# LOC100277743 (Triacylglycerol lipase-like 1) in Zea mays

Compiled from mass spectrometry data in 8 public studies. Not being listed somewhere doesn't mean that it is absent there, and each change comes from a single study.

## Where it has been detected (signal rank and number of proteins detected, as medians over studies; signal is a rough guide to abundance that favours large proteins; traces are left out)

* leaf  #74 of 1500 (1 study)
* root  #150 of 1000 (5 studies, 130 to 270)
* root (Zea mays with Herbaspirillum seropedicae)  #250 of 1000 (1 study)
* callus  #320 of 1400 (1 study)

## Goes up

* callus induced from immature embryo (one month) vs immature embryo — callus induced in culture from immature zygotic embryos of maize Tuxpeño VS-535 vs immature zygotic embryos of maize Tuxpeño VS-535 — quantified only in Callus from immature (n=3)
* drought (10 days) vs well-watered, in inbred B73 — RuBisCO-depleted leaf extracts of maize inbred B73 — quantified only in B73 drought (n=3)
* live vs autoclaved Andropogon inoculum, both under drought — roots of greenhouse-grown maize plants inoculated with Andropogon virginicus soil rhizobiota — 2.1x (n=3)
* live vs autoclaved Andropogon inoculum, both under ambient moisture — roots of greenhouse-grown maize plants inoculated with Andropogon virginicus soil rhizobiota — 1.9x (n=3)

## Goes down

* PEG osmotic stress vs control in sensitive line — leaves of popcorn maize seedlings of the osmotic-sensitive inbred line 1877-3 — 1.9x (n=3)
* Herbaspirillum seropedicae HRC54 inoculation vs uninoculated — roots of maize seedlings (var. Dekalb 7815) grown in CaCl2 solution — 1.8x (n=3)